mukB, Chromosome partition protein MukB in Escherichia coli [P22523]

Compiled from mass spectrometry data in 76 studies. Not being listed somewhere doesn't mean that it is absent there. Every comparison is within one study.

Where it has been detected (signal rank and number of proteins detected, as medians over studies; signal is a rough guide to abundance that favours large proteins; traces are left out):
• cultured cells (Escherichia coli with Escherichia virus T7)  rank 140 of 2700 (1 study)
• cultured cells (Escherichia coli with Piromyces finnis)  rank 340 of 1600 (1 study)
• cultured cells (Escherichia coli with Escherichia phage hildybeyeler)  rank 440 of 2400 (1 study)
• cultured cells  rank 420 of 1700 (64 studies, middle half 300 to 610)
• cultured cells (Escherichia coli with Eggerthella lenta)  rank 570 of 1300 (1 study)
• biofilm  rank 790 of 2100 (2 studies, 630 to 960)
• biofilm (Proteus mirabilis with Escherichia coli)  rank 2400 of 5300 (1 study)
• biofilm (Proteus mirabilis with Escherichia coli with Enterococcus faecalis)  rank 2800 of 5700 (1 study)
• SNU-C5 cells (Homo sapiens with Escherichia coli)  rank 4900 of 9100 (1 study)

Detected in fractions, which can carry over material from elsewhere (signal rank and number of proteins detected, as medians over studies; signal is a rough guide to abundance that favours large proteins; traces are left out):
• cultured cells, membrane vesicles, gradient fraction 8  rank 25 of 2000 (1 study)
• cultured cells, membrane vesicles  rank 24 of 1500 (1 study)
• cultured cells, membrane vesicles, gradient fraction 7  rank 36 of 2000 (1 study)
• cultured cells, membrane vesicles, gradient fraction 11  rank 40 of 1900 (1 study)
• cultured cells, membrane vesicles, gradient fraction 10  rank 35 of 1100 (1 study)
• cultured cells, membranes  rank 60 of 2000 (1 study)
• cultured cells, membrane vesicles, gradient fraction 6  rank 71 of 2000 (1 study)
• cultured cells, membrane vesicles, gradient fraction 2  rank 45 of 760 (1 study)
• cultured cells, protein aggregates  rank 80 of 2400 (1 study)
• cultured cells, 20S particles  rank 58 of 1100 (1 study)
• cultured cells, 30S ribosomal particles  rank 62 of 1000 (1 study)
• cultured cells, membrane vesicles, gradient fraction 5  rank 100 of 2000 (1 study)
• cultured cells, membrane vesicles, gradient fraction 3  rank 97 of 1600 (1 study)
• cultured cells, membrane vesicles, gradient fraction 4  rank 110 of 2000 (1 study)
• cultured cells, 40S particles  rank 120 of 1000 (1 study)
• cultured cells, OOPS interphase  rank 160 of 1100 (1 study)
• cultured cells, 50S ribosomal particles  rank 150 of 860 (1 study)
• culture medium (Escherichia phage lambda with Escherichia coli)  rank 240 of 1500 (1 study)
• cultured cells, insoluble fraction  rank 210 of 1100 (1 study)
• cultured cells, inclusion bodies  rank 220 of 1100 (1 study)
• cultured cells, soluble high molecular weight fraction  rank 330 of 1800 (1 study)
• cultured cells, soluble fraction  rank 490 of 2100 (1 study)

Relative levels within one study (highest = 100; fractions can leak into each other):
• fractions of cultured cells: membrane vesicles, gradient fraction 8 100, membrane vesicles 92, membrane vesicles, gradient fraction 10 73, membrane vesicles, gradient fraction 7 71, down to membrane vesicles, gradient fraction 5 49

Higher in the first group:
• Escherichia coli K-12 cells growing in LB; 90 min outgrowth vs stationary phase (0 min): 1.9-fold (n=2)
• Escherichia coli K-12 DH5α cells grown in M9LB medium; exponential phase vs lag phase: 1.3-fold (n=3)
• Escherichia coli K-12 MG1655 cells grown in Gutnick minimal medium and nitrogen-starved for 24 h; sdsR deletion vs wild type: 1.6-fold (n=3)
• Escherichia coli K-12 MG1655 cells grown in Gutnick minimal medium and nitrogen-starved for 24 h; hfq deletion vs wild type: 2.5-fold (n=3)
• formatotrophic engineered Escherichia coli strains carrying a mevalonate pathway plasmid, grown on formate and glucose; K4M-derived strains (cnFDH) vs K4e parent (psFDH), during mevalonate production: 6.2-fold (n=4)
• engineered formatotrophic Escherichia coli K4 strains carrying the mevalonate pathway plasmid; K4M* strain vs K4e parental strain, during mevalonate production: 4.5-fold (n=4)
• engineered formatotrophic Escherichia coli K4 strains carrying the mevalonate pathway plasmid; evolved K4Me1 vs K4e parental strain, during mevalonate production: 4.9-fold (n=4)
• engineered formatotrophic Escherichia coli K4 strains carrying the mevalonate pathway plasmid; evolved K4Me2 vs K4e parental strain, during mevalonate production: 10-fold (n=4)
• engineered formatotrophic Escherichia coli K4 strains; evolved K4Me2 vs K4e parental strain: 3.5-fold (n=3)
• human SNU-C5 colorectal cancer cells; EPEC-1 TirAA infection (2 h) vs uninfected: 8-fold (n=2)

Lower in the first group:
• Escherichia coli cells; pta mutant vs wild type: 1.8-fold (n=3)
• Escherichia coli K-12 DH5α cells grown in M9LB medium; early stationary phase vs exponential phase: 1.5-fold (n=3)

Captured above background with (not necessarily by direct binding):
• anti-FLAG pull-downs from Escherichia coli K12 lysate with TEV elution; RpoB-SPA pull-down vs untagged K12 mock pull-down: 5.4-fold (n=3, technical repeats)